Title: Oryza sativa Os06g0320100, CDK5 activator-binding protein-like

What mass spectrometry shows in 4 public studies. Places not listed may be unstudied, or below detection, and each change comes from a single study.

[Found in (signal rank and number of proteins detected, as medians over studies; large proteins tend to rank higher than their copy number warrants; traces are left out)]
* seed	#1500 of 6000 (1 study)
* leaf	#2700 of 7500 (3 studies, 2500 to 3000)
* shoot (Oryza sativa with Rhizoctonia solani)	#2900 of 4300 (1 study)
* shoot	#3000 of 4300 (1 study)

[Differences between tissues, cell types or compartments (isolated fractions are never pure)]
* seed vs leaf — Oryza sativa — 2.4-fold higher (n=3)